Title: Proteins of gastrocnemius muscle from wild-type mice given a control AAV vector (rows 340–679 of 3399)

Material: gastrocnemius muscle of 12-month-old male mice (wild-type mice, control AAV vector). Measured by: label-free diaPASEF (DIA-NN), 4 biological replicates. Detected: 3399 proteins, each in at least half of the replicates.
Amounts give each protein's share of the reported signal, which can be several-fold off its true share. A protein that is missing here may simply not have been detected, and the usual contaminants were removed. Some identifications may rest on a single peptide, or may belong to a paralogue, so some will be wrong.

Bgn (Biglycan): 0.038%; Phka1 (Phosphorylase b kinase regulatory subunit alpha, skeletal muscle isoform): 0.038%; Stip1 (Stress-induced-phosphoprotein 1): 0.038%; Exoc4 (Exocyst complex component 4): 0.038%; Coq8a (Atypical kinase COQ8A, mitochondrial): 0.038%; Gpd2 (Glycerol-3-phosphate dehydrogenase, mitochondrial): 0.037%; Cacng1 (Voltage-dependent calcium channel gamma-1 subunit): 0.037%; Sun2 (SUN domain-containing protein 2): 0.037%; Uba1 (Ubiquitin-like modifier-activating enzyme 1): 0.037%; Fkbp3 (Peptidyl-prolyl cis-trans isomerase FKBP3): 0.037%; Ighg/Ighg2a (Ig gamma-2A chain C region, A allele): 0.037%; Fbn1 (Fibrillin-1): 0.037%; Fitm1 (Fat storage-inducing transmembrane protein 1): 0.036%; Hspa9 (Stress-70 protein, mitochondrial): 0.036%; Capn1 (Calpain-1 catalytic subunit): 0.036%; Eloc (Elongin-C): 0.036%; Apoa2 (Apolipoprotein A-II): 0.036%; Gyg1 (Glycogenin-1): 0.036%; Pdp1 ([Pyruvate dehydrogenase [acetyl-transferring]]-phosphatase 1, mitochondrial): 0.036%; Lum (Lumican): 0.036%; Ndufa7 (NADH dehydrogenase [ubiquinone] 1 alpha subcomplex subunit 7): 0.035%; Dynll1/Dynll2 (Dynein light chain 1, cytoplasmic): 0.035%.
Ube2n (Ubiquitin-conjugating enzyme E2 N): 0.035%; Rab10 (Ras-related protein Rab-10): 0.035%; Prxl2b (Prostamide/prostaglandin F synthase): 0.035%; Oat (Ornithine aminotransferase, mitochondrial): 0.035%; Smtnl2 (Smoothelin-like protein 2): 0.035%; Oxnad1 (Oxidoreductase NAD-binding domain-containing protein 1): 0.035%; Fndc3b (Fibronectin type III domain-containing protein 3B): 0.035%; Ckmt1/Ckmt2 (Creatine kinase U-type, mitochondrial): 0.035%; Nipsnap2 (Protein NipSnap homolog 2): 0.034%; Mpc2 (Mitochondrial pyruvate carrier 2): 0.034%; Npepps (Puromycin-sensitive aminopeptidase): 0.034%; Ctsd (Cathepsin D): 0.034%; Pcca (Propionyl-CoA carboxylase alpha chain, mitochondrial): 0.034%; Dnpep (Aspartyl aminopeptidase): 0.034%; Ndufs8 (NADH dehydrogenase [ubiquinone] iron-sulfur protein 8, mitochondrial): 0.033%; Ndufb4 (NADH dehydrogenase [ubiquinone] 1 beta subcomplex subunit 4): 0.033%; Synpo2l (Synaptopodin 2-like protein): 0.033%; Fam162a (Protein FAM162A): 0.033%; Hmgb1 (High mobility group protein B1): 0.033%; Rps15a (Small ribosomal subunit protein uS8): 0.033%; Psap (Prosaposin): 0.032%; Dhrs7c (Dehydrogenase/reductase SDR family member 7C): 0.032%.
Anxa2 (Annexin A2): 0.032%; Plpbp (Pyridoxal phosphate homeostasis protein): 0.032%; Arl6ip5 (PRA1 family protein 3): 0.032%; Tcap (Telethonin): 0.032%; Hibch (3-hydroxyisobutyryl-CoA hydrolase, mitochondrial): 0.032%; Aimp2 (Aminoacyl tRNA synthase complex-interacting multifunctional protein 2): 0.032%; Atic (Bifunctional purine biosynthesis protein ATIC): 0.032%; Xxylt1 (Xyloside xylosyltransferase 1): 0.032%; Fmod (Fibromodulin): 0.031%; Atp5mj (ATP synthase F(0) complex subunit j, mitochondrial): 0.031%; Aifm1 (Apoptosis-inducing factor 1, mitochondrial): 0.031%; Myoz2 (Myozenin-2): 0.031%; Ces1c/Ces1d (Carboxylesterase 1C): 0.031%; Rnh1 (Ribonuclease inhibitor): 0.031%; Stim1 (Stromal interaction molecule 1): 0.031%; Jph1 (Junctophilin-1): 0.031%; Rps16 (Small ribosomal subunit protein uS9): 0.031%; Glud1 (Glutamate dehydrogenase 1, mitochondrial): 0.031%; Acp1 (Low molecular weight phosphotyrosine protein phosphatase): 0.031%; Aldh1a1 (Aldehyde dehydrogenase 1A1): 0.03%; Apool (MICOS complex subunit Mic27): 0.03%; Ehd2 (EH domain-containing protein 2): 0.03%.
Oxct1 (Succinyl-CoA:3-ketoacid coenzyme A transferase 1, mitochondrial): 0.03%; Samm50 (Sorting and assembly machinery component 50 homolog): 0.03%; Psmd6 (26S proteasome non-ATPase regulatory subunit 6): 0.03%; Blvra (Biliverdin reductase A): 0.03%; Prkaca/Prkacb (cAMP-dependent protein kinase catalytic subunit alpha): 0.03%; Acad10 (Acyl-CoA dehydrogenase family member 10): 0.03%; Ran (GTP-binding nuclear protein Ran): 0.03%; Ftl1 (Ferritin light chain 1): 0.03%; Ndufa11 (NADH dehydrogenase [ubiquinone] 1 alpha subcomplex subunit 11): 0.03%; Ybx1/Ybx3/Ybx2 (Y-box-binding protein 1): 0.029%; Rpl17 (Large ribosomal subunit protein uL22): 0.029%; Hspa5 (Endoplasmic reticulum chaperone BiP): 0.029%; Lama2 (Laminin subunit alpha-2): 0.029%; Gars1 (Glycine--tRNA ligase): 0.029%; Cacnb1 (Voltage-dependent L-type calcium channel subunit beta-1): 0.029%; Bag3 (BAG family molecular chaperone regulator 3): 0.029%; Atp1b1 (Sodium/potassium-transporting ATPase subunit beta-1): 0.029%; Anxa5 (Annexin A5): 0.029%; Nefl/Nefm/Nefh/… (Neurofilament light polypeptide): 0.028%; Coq6 (Ubiquinone biosynthesis monooxygenase COQ6, mitochondrial): 0.028%; Etfdh (Electron transfer flavoprotein-ubiquinone oxidoreductase, mitochondrial): 0.028%; Ywhag (14-3-3 protein gamma): 0.028%.
Hnrnpa2b1 (Heterogeneous nuclear ribonucleoproteins A2/B1): 0.028%; Rps3 (Small ribosomal subunit protein uS3): 0.028%; Capn2 (Calpain-2 catalytic subunit): 0.028%; Wdr1 (WD repeat-containing protein 1): 0.028%; Gsto1 (Glutathione S-transferase omega-1): 0.028%; Tmod4 (Tropomodulin-4): 0.028%; Acot2 (Acyl-coenzyme A thioesterase 2, mitochondrial): 0.028%; Hk2/Hk1 (Hexokinase-2): 0.028%; Gart (Trifunctional purine biosynthetic protein adenosine-3): 0.028%; Kgd4 (Alpha-ketoglutarate dehydrogenase component 4): 0.028%; Mif (Macrophage migration inhibitory factor): 0.028%; Hnrnpab (Heterogeneous nuclear ribonucleoprotein A/B): 0.028%; Txn (Thioredoxin): 0.028%; Eif1/Eif1b (Eukaryotic translation initiation factor 1): 0.028%; Ddb1 (DNA damage-binding protein 1): 0.028%; Pgls (6-phosphogluconolactonase): 0.027%; Ndufb8 (NADH dehydrogenase [ubiquinone] 1 beta subcomplex subunit 8, mitochondrial): 0.027%; C1qbp (Complement component 1 Q subcomponent-binding protein, mitochondrial): 0.027%; Hsd17b10 (3-hydroxyacyl-CoA dehydrogenase type-2): 0.027%; Ndufs4 (NADH dehydrogenase [ubiquinone] iron-sulfur protein 4, mitochondrial): 0.027%; Abhd11 (sn-1-specific diacylglycerol lipase ABHD11): 0.027%; Calm1/Calm2/Calm3 (Calmodulin-1): 0.027%.
Apoo (MICOS complex subunit Mic26): 0.027%; Actbl2 (Beta-actin-like protein 2): 0.027%; Rps11 (Small ribosomal subunit protein uS17): 0.027%; Fhl3 (Four and a half LIM domains protein 3): 0.027%; Ppa2 (Inorganic pyrophosphatase 2, mitochondrial): 0.026%; Rab3gap1 (Rab3 GTPase-activating protein catalytic subunit): 0.026%; Calr (Calreticulin): 0.026%; Eprs1 (Bifunctional glutamate/proline--tRNA ligase): 0.026%; Lmna (Prelamin-A/C): 0.026%; Pitpna (Phosphatidylinositol transfer protein alpha isoform): 0.026%; Serpina1b (Alpha-1-antitrypsin 1-2): 0.026%; Myl6 (Myosin light polypeptide 6): 0.026%; Txn2 (Thioredoxin, mitochondrial): 0.026%; Capns1 (Calpain small subunit 1): 0.026%; Ddx3y/Ddx3x (ATP-dependent RNA helicase DDX3Y): 0.026%; Dmd (Dystrophin): 0.026%; Rpl7a (Large ribosomal subunit protein eL8): 0.025%; Ahcy (Adenosylhomocysteinase): 0.025%; Cox6b1 (Cytochrome c oxidase subunit 6B1): 0.025%; Ddt (D-dopachrome decarboxylase): 0.025%; Rars1 (Arginine--tRNA ligase, cytoplasmic): 0.025%; Klhl40 (Kelch-like protein 40): 0.025%.
Camk2g (Calcium/calmodulin-dependent protein kinase type II subunit gamma): 0.025%; Phb1 (Prohibitin 1): 0.025%; Pfn2 (Profilin-2): 0.025%; Eef1d (Elongation factor 1-delta): 0.025%; Rps4x (Small ribosomal subunit protein eS4): 0.025%; Grhpr (Glyoxylate reductase/hydroxypyruvate reductase): 0.025%; Ppp1ca/Ppp1cb/Ppp1cc (Serine/threonine-protein phosphatase PP1-alpha catalytic subunit): 0.025%; Tanc2 (Protein TANC2): 0.024%; Arf4/Arf5/Arf2 (ADP-ribosylation factor 4): 0.024%; Acyp1 (Acylphosphatase-1): 0.024%; Ybx3 (Y-box-binding protein 3): 0.024%; Nid1 (Nidogen-1): 0.024%; H1-4 (Histone H1.4): 0.024%; Pdk2 ([Pyruvate dehydrogenase (acetyl-transferring)] kinase isozyme 2, mitochondrial): 0.024%; Hmox2 (Heme oxygenase 2): 0.024%; Nqo2 (Ribosyldihydronicotinamide dehydrogenase [quinone]): 0.024%; Eif4g1 (Eukaryotic translation initiation factor 4 gamma 1): 0.024%; Eif4a2/Eif4a1 (Eukaryotic initiation factor 4A-II): 0.024%; Fbp2 (Fructose-1,6-bisphosphatase isozyme 2): 0.024%; Cltc (Clathrin heavy chain 1): 0.024%; Rps10 (Small ribosomal subunit protein eS10): 0.024%; Ndufa6 (NADH dehydrogenase [ubiquinone] 1 alpha subcomplex subunit 6): 0.024%.
Dnm1l (Dynamin-1-like protein): 0.024%; Itgb1 (Integrin beta-1): 0.023%; Pdhx (Pyruvate dehydrogenase protein X component, mitochondrial): 0.023%; Pccb (Propionyl-CoA carboxylase beta chain, mitochondrial): 0.023%; Hsp90b1/Hsp90ab1 (Endoplasmin): 0.023%; Txndc17 (Thioredoxin domain-containing protein 17): 0.023%; Mob2 (MOB kinase activator 2): 0.023%; Rdx (Radixin): 0.023%; Tst (Thiosulfate sulfurtransferase): 0.023%; Ndufb1 (NADH dehydrogenase [ubiquinone] 1 beta subcomplex subunit 1): 0.023%; Farsb (Phenylalanine--tRNA ligase beta subunit): 0.023%; Rab15 (Ras-related protein Rab-15): 0.023%; Ccr1l1 (C-C chemokine receptor 1-like protein 1): 0.023%; Tgm2 (Protein-glutamine gamma-glutamyltransferase 2): 0.023%; Tnnt1/Tnnt3 (Troponin T, slow skeletal muscle): 0.023%; Dync1h1 (Cytoplasmic dynein 1 heavy chain 1): 0.023%; Myom3 (Myomesin-3): 0.023%; Tagln (Transgelin): 0.023%; Ppp2cb/Ppp2ca (Serine/threonine-protein phosphatase 2A catalytic subunit beta isoform): 0.022%; Psmc2 (26S proteasome regulatory subunit 7): 0.022%; Ndufb11 (NADH dehydrogenase [ubiquinone] 1 beta subcomplex subunit 11, mitochondrial): 0.022%; Rpl9 (Large ribosomal subunit protein uL6): 0.022%.
Aamdc (Mth938 domain-containing protein): 0.022%; Cav1/Cav3 (Caveolin-1): 0.022%; Sypl2 (Synaptophysin-like protein 2): 0.022%; Fundc2 (FUN14 domain-containing protein 2): 0.022%; Gdi1/Gdi2 (Rab GDP dissociation inhibitor alpha): 0.022%; Col15a1 (Collagen alpha-1(XV) chain): 0.022%; Gstz1 (Maleylacetoacetate isomerase): 0.022%; Aldh2 (Aldehyde dehydrogenase, mitochondrial): 0.022%; Hnrnpu (Heterogeneous nuclear ribonucleoprotein U): 0.022%; Ube2v1/Ube2v2 (Ubiquitin-conjugating enzyme E2 variant 1): 0.022%; Mapk14 (Mitogen-activated protein kinase 14): 0.022%; Slc16a3 (Monocarboxylate transporter 4): 0.022%; Nnt (NAD(P) transhydrogenase, mitochondrial): 0.022%; Mpst (3-mercaptopyruvate sulfurtransferase): 0.022%; Serpinc1 (Antithrombin-III): 0.022%; Mypn (Myopalladin): 0.021%; Gnb1 (Guanine nucleotide-binding protein G(I)/G(S)/G(T) subunit beta-1): 0.021%; Atp1b2 (Sodium/potassium-transporting ATPase subunit beta-2): 0.021%; Otub1 (Ubiquitin thioesterase OTUB1): 0.021%; Lypla1 (Acyl-protein thioesterase 1): 0.021%; Rpl7 (Large ribosomal subunit protein uL30): 0.021%; Cap2 (Adenylyl cyclase-associated protein 2): 0.021%.
Bphl (Serine hydrolase BPHL): 0.021%; Cmpk1 (UMP-CMP kinase): 0.021%; Cpa3 (Mast cell carboxypeptidase A): 0.021%; Pfn1 (Profilin-1): 0.021%; Carnmt1 (Carnosine N-methyltransferase): 0.021%; Prkar2a/Prkar2b (cAMP-dependent protein kinase type II-alpha regulatory subunit): 0.021%; Qdpr (Dihydropteridine reductase): 0.021%; Rack1 (Small ribosomal subunit protein RACK1): 0.021%; Asrgl1 (Isoaspartyl peptidase/L-asparaginase): 0.021%; Orm1 (Alpha-1-acid glycoprotein 1): 0.021%; Pdia3 (Protein disulfide-isomerase A3): 0.021%; Qars1 (Glutamine--tRNA ligase): 0.021%; Apoa4 (Apolipoprotein A-IV): 0.021%; S100a10 (Protein S100-A10): 0.021%; Hspg2 (Basement membrane-specific heparan sulfate proteoglycan core protein): 0.02%; Arhgdia (Rho GDP-dissociation inhibitor 1): 0.02%; Banf1 (Barrier-to-autointegration factor): 0.02%; Atad1 (Outer mitochondrial transmembrane helix translocase): 0.02%; Rplp0 (Large ribosomal subunit protein uL10): 0.02%; Tmem109 (Voltage-gated monoatomic cation channel TMEM109): 0.02%; Sec11a (Signal peptidase complex catalytic subunit SEC11A): 0.02%; Ndufb9 (NADH dehydrogenase [ubiquinone] 1 beta subcomplex subunit 9): 0.02%.
Psmc3 (26S proteasome regulatory subunit 6A): 0.02%; Pacsin3 (Protein kinase C and casein kinase II substrate protein 3): 0.02%; Tpp2 (Tripeptidyl-peptidase 2): 0.02%; Gmpr (GMP reductase 1): 0.02%; Rab2a (Ras-related protein Rab-2A): 0.02%; Eif4e (Eukaryotic translation initiation factor 4E): 0.02%; Mapk1 (Mitogen-activated protein kinase 1): 0.02%; Prkab2 (5'-AMP-activated protein kinase subunit beta-2): 0.02%; Myh10/Myh9 (Myosin-10): 0.02%; Glod4 (Glyoxalase domain-containing protein 4): 0.019%; Casq2 (Calsequestrin-2): 0.019%; Ppp1r3a (Protein phosphatase 1 regulatory subunit 3A): 0.019%; Ivd (Isovaleryl-CoA dehydrogenase, mitochondrial): 0.019%; Anxa7 (Annexin A7): 0.019%; Psmb5 (Proteasome subunit beta type-5): 0.019%; Oplah (5-oxoprolinase): 0.019%; H2ac4/H2ac6/H2ac7/… (Histone H2A type 1-B): 0.019%; Bsg (Basigin): 0.019%; Ak5 (Adenylate kinase isoenzyme 5): 0.019%; Eif2s3x (Eukaryotic translation initiation factor 2 subunit 3, X-linked): 0.019%; Tmed10 (Transmembrane emp24 domain-containing protein 10): 0.019%; Lamc1 (Laminin subunit gamma-1): 0.019%.
Psmd11 (26S proteasome non-ATPase regulatory subunit 11): 0.019%; Iars1 (Isoleucine--tRNA ligase, cytoplasmic): 0.019%; Camk2b/Camk2g (Calcium/calmodulin-dependent protein kinase type II subunit beta): 0.019%; Rps23 (Small ribosomal subunit protein uS12): 0.019%; Stxbp3 (Syntaxin-binding protein 3): 0.019%; Npm1 (Nucleophosmin): 0.019%; Opa1 (Dynamin-like GTPase OPA1, mitochondrial): 0.019%; Bpgm (Bisphosphoglycerate mutase): 0.018%; Rpl21 (Large ribosomal subunit protein eL21): 0.018%; Calu (Calumenin): 0.018%; Sptb (Spectrin beta chain, erythrocytic): 0.018%; Prr33 (Proline-rich protein 33): 0.018%; Stac3 (SH3 and cysteine-rich domain-containing protein 3): 0.018%; Rpl12 (Large ribosomal subunit protein uL11): 0.018%; Tmem11 (Transmembrane protein 11, mitochondrial): 0.018%; Aqp1 (Aquaporin-1): 0.018%; Rps28 (Small ribosomal subunit protein eS28): 0.018%; Psma3 (Proteasome subunit alpha type-3): 0.018%; Glrx3 (Glutaredoxin-3): 0.018%; Rps12 (Small ribosomal subunit protein eS12): 0.018%; Vps29 (Vacuolar protein sorting-associated protein 29): 0.018%; Dpysl2 (Dihydropyrimidinase-related protein 2): 0.018%.
Ola1 (Obg-like ATPase 1): 0.018%; Anxa11 (Annexin A11): 0.018%; Serpina1c (Alpha-1-antitrypsin 1-3): 0.018%; H1-2/H1-3 (Histone H1.2): 0.018%; Pafah1b1 (Platelet-activating factor acetylhydrolase IB subunit beta): 0.018%; Ociad2 (OCIA domain-containing protein 2): 0.018%; Sdhd (Succinate dehydrogenase [ubiquinone] cytochrome b small subunit, mitochondrial): 0.018%; Cfap54 (Cilia- and flagella-associated protein 54): 0.018%; L3hypdh (Trans-L-3-hydroxyproline dehydratase): 0.018%; Esd (S-formylglutathione hydrolase): 0.018%; Pura (Transcriptional activator protein Pur-alpha): 0.018%; Gpx4 (Phospholipid hydroperoxide glutathione peroxidase GPX4): 0.017%; Rps13 (Small ribosomal subunit protein uS15): 0.017%; Aimp1 (Aminoacyl tRNA synthase complex-interacting multifunctional protein 1): 0.017%; Hacd1 (Very-long-chain (3R)-3-hydroxyacyl-CoA dehydratase 1): 0.017%; Tigar (Fructose-2,6-bisphosphatase TIGAR): 0.017%; Lrpap1 (Alpha-2-macroglobulin receptor-associated protein): 0.017%; Gys2 (Glycogen [starch] synthase, liver): 0.017%; Sgca (Alpha-sarcoglycan): 0.017%; Me3 (NADP-dependent malic enzyme, mitochondrial): 0.017%; Sugt1 (Protein SGT1 homolog): 0.017%; Rps25 (Small ribosomal subunit protein eS25): 0.017%.
Ncl (Nucleolin): 0.017%; Mcpt4 (Mast cell protease 4): 0.017%; Atp1a1 (Sodium/potassium-transporting ATPase subunit alpha-1): 0.017%; Pc (Pyruvate carboxylase, mitochondrial): 0.017%; Sars1 (Serine--tRNA ligase, cytoplasmic): 0.017%; Cse1l (Exportin-2): 0.017%; Acot13 (Acyl-coenzyme A thioesterase 13): 0.017%; Gstm5 (Glutathione S-transferase Mu 5): 0.017%; Pdcd6 (Programmed cell death protein 6): 0.017%; Adh5 (Alcohol dehydrogenase class-3): 0.017%; Mapt (Microtubule-associated protein tau): 0.017%; Hnrnpa3 (Heterogeneous nuclear ribonucleoprotein A3): 0.017%; Glul (Glutamine synthetase): 0.017%; Psmd3 (26S proteasome non-ATPase regulatory subunit 3): 0.017%; Naca (Nascent polypeptide-associated complex subunit alpha, muscle-specific form): 0.017%; Nutf2 (Nuclear transport factor 2): 0.017%; Twf2 (Twinfilin-2): 0.016%; Rps18 (Small ribosomal subunit protein uS13): 0.016%; Slc25a31 (ADP/ATP translocase 4): 0.016%; Scrn3 (Secernin-3): 0.016%; Glrx (Glutaredoxin-1): 0.016%; Arf5 (ADP-ribosylation factor 5): 0.016%.
Psmc4 (26S proteasome regulatory subunit 6B): 0.016%; Casp12 (Caspase-12): 0.016%; Vcl (Vinculin): 0.016%; Rpl8 (Large ribosomal subunit protein uL2): 0.016%; Csnk2b (Casein kinase II subunit beta): 0.016%; Eif4a1 (Eukaryotic initiation factor 4A-I): 0.016%; Col6a6 (Collagen alpha-6(VI) chain): 0.016%; Trap1 (Heat shock protein 75 kDa, mitochondrial): 0.016%; Ppib (Peptidyl-prolyl cis-trans isomerase B): 0.016%; Psmd7 (26S proteasome non-ATPase regulatory subunit 7): 0.016%; Rpl23 (Large ribosomal subunit protein uL14): 0.016%; Arl8b (ADP-ribosylation factor-like protein 8B): 0.016%; Col1a2 (Collagen alpha-2(I) chain): 0.016%; Nf1 (Neurofibromin): 0.016%; Dysf (Dysferlin): 0.016%; Cst3 (Cystatin-C): 0.016%; Rab7a (Ras-related protein Rab-7a): 0.016%; Txnl1 (Thioredoxin-like protein 1): 0.016%; Rrn3 (RNA polymerase I-specific transcription initiation factor RRN3): 0.016%; Ywhaz (14-3-3 protein zeta/delta): 0.016%; Psmd2 (26S proteasome non-ATPase regulatory subunit 2): 0.016%; Rps14 (Small ribosomal subunit protein uS11): 0.016%.
Rbm3 (RNA-binding protein 3): 0.016%; Ndufv3 (NADH dehydrogenase [ubiquinone] flavoprotein 3, mitochondrial): 0.016%; Taf6l (TAF6-like RNA polymerase II p300/CBP-associated factor-associated factor 65 kDa subunit 6L): 0.016%; Smpx (Small muscular protein): 0.016%; Cand2 (Cullin-associated NEDD8-dissociated protein 2): 0.016%; Unc45b (Protein unc-45 homolog B): 0.016%; Nqo1 (NAD(P)H dehydrogenase [quinone] 1): 0.016%; Rps27l (Small ribosomal subunit protein eS27-like): 0.016%; Mtnd5 (NADH-ubiquinone oxidoreductase chain 5): 0.016%; Mfap4 (Microfibril-associated glycoprotein 4): 0.016%.